Arabidopsis thaliana rpl20 – Large ribosomal subunit protein bL20c

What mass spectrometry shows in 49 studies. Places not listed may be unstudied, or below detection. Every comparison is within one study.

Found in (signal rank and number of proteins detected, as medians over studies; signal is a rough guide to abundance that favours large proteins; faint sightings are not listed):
  rosette | #240 of 3800 (3 studies, 240 to 370)
  shoot | #700 of 4400 (5 studies, 230 to 2200)
  whole plant | #740 of 4600 (4 studies, 200 to 2000)
  seedling | #950 of 4300 (13 studies, middle half 560 to 1300)
  seedling (Arabidopsis thaliana with Actinacidiphila bryophytorum) | #830 of 2400 (1 study)
  leaf | #900 of 2600 (13 studies, middle half 620 to 1300)
  seedling (Arabidopsis thaliana with Actinacidiphila cocklensis) | #910 of 2400 (1 study)
  seed | #3400 of 7800 (1 study)
  leaf epidermis | #2300 of 3700 (1 study)
  leaf epidermis (Arabidopsis thaliana with Fusarium graminearum) | #2500 of 3600 (1 study)
  root | #3200 of 4800 (1 study)

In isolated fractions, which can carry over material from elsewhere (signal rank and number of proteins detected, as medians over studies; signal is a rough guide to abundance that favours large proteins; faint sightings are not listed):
  leaf, thylakoid BN-PAGE band 1 | #69 of 460 (1 study)
  seed, monosomes | #260 of 6300 (1 study)
  leaf, thylakoid BN-PAGE band 2 | #73 of 440 (1 study)
  leaf, thylakoid BN-PAGE band 3 | #70 of 380 (1 study)
  shoot, thylakoids | #290 of 2600 (1 study)
  leaf, membranes | #250 of 1500 (1 study)
  leaf, thylakoid membranes | #320 of 1100 (3 studies, 300 to 420)
  inflorescence, nuclei-enriched extract | #930 of 3200 (1 study)
  seed, polysomes | #1300 of 5300 (1 study)

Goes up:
  8 h high light vs normal light — leaves of 5-week-old Arabidopsis thaliana Col-0 plants — 2.1× (n=4)
  clpc1 mutant vs wild type — seedlings of Arabidopsis thaliana Col-0 — 2.2× (n=3)
  48 h phosphate resupply vs continued phosphate starvation — shoots of Arabidopsis thaliana seedlings — 3.2× (n=4)

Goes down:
  simultaneous copper and iron deficiency vs control — rosette leaves of hydroponically grown Arabidopsis thaliana Col-0 plants — 1.6× (n=4)
  pNHP2 line vs wild type — leaves of 28-day-old Arabidopsis thaliana plants — 1.5× (n=3)
  Cvi-0 vs Col-0, freshly harvested seeds, monosomal fraction — seeds of Arabidopsis thaliana accession Cvi-0 vs seeds of Arabidopsis thaliana accession Col-0 — quantified only in Col FH mono (n=3)
  Cvi-0 vs Col-0, imbibed seeds, monosomal fraction — seeds of Arabidopsis thaliana accession Cvi-0 vs seeds of Arabidopsis thaliana accession Col-0 — 60× (n=3)
  Cvi-0 vs Col-0, imbibed seeds, polysomal fraction — seeds of Arabidopsis thaliana accession Cvi-0 vs seeds of Arabidopsis thaliana accession Col-0 — 4.2× (n=3)
  bpg2-2 mutant vs wild type — 3-day-old Arabidopsis thaliana seedlings — 1.8× (n=3)
  heterozygous uS10c deletion vs wild type — 3-day-old Arabidopsis thaliana seedlings — 1.6× (n=3)
  bpg2 mutant with heterozygous uS10c deletion vs wild type — 3-day-old Arabidopsis thaliana seedlings — 9.7× (n=3)
  150 mM NaCl for 2 days vs untreated, in Col-0 — seedlings of Arabidopsis thaliana Col-0 — 4.5× (n=3)
  lincomycin vs untreated, in Col-0 — 6-day-old Arabidopsis thaliana Col-0 seedlings — quantified only in Col-0 control (n=3)
  nitrogen starvation vs control with nitrogen — Arabidopsis thaliana Col-0 plants — 4.3× (n=4)
  nitrogen starvation vs control with nitrogen, in atg5 knockout — Arabidopsis thaliana plants — 6.9× (n=4)
  nitrogen starvation vs control with nitrogen, in atg7 knockout — Arabidopsis thaliana plants — 7.2× (n=4)
  nitrogen starvation vs control with nitrogen, in atg8 nine-gene mutant — Arabidopsis thaliana plants — 5.6× (n=4)

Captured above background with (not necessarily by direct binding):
  YFP-RH3 pull-down vs untransformed control, Pst DC3000 hrcC- inoculated — anti-GFP pull-downs from leaves of adult Arabidopsis thaliana plants inoculated with Pseudomonas syringae pv. tomato DC3000 hrcC- — quantified only in RH3 hrcC- (n=3)
  YFP-RH3 pull-down vs untransformed control, Pst DC3000 (HopZ1a) inoculated — anti-GFP pull-downs from leaves of adult Arabidopsis thaliana plants inoculated with Pseudomonas syringae pv. tomato DC3000 (HopZ1a) — quantified only in RH3 HopZ1a (n=3)
  ERC1-TurboID pull-down vs TurboID alone — streptavidin pull-downs of biotinylated proteins from Arabidopsis thaliana seedlings expressing TurboID — quantified only in ERC1-TurboID (n=3)